## Uncharacterized protein (5579044) in Aedes aegypti

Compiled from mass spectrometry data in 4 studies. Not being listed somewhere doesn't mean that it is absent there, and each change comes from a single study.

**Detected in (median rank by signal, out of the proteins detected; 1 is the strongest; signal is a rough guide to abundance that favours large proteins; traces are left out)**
  Aag-2 cells (Aedes aegypti with Chikungunya virus) | rank 280 of 1300 (1 study)
  Aag-2 cells | rank 320 of 1400 (1 study)
  testis (Aedes aegypti with Wolbachia pipientis) | rank 540 of 2400 (1 study)
  midgut | rank 600 of 2900 (1 study)
  larva | rank 480 of 860 (1 study)

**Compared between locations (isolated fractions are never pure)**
  early embryo vs testis, in Aedes aegypti: quantified only in testis (n=3)